**ZMO0978 (Periplasmic binding protein) in Zymomonas mobilis**

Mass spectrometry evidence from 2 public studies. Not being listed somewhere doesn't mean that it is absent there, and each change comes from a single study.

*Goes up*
  aerobic vs anaerobic growth, rich medium, growth phase, in Zymomonas mobilis ZM4 cells grown in rich medium with glucose: quantified only in RMG aerobic growth (n=3)
  minimal vs rich medium, anaerobic, growth phase, in Zymomonas mobilis ZM4 cells grown in minimal medium with glucose vs Zymomonas mobilis ZM4 cells grown in rich medium with glucose: quantified only in MMG anaerobic growth (n=3)
  0.15 M isobutanol vs untreated minimal medium, in Zymomonas mobilis ZM4 cultures grown anaerobically: 2-fold (n=4)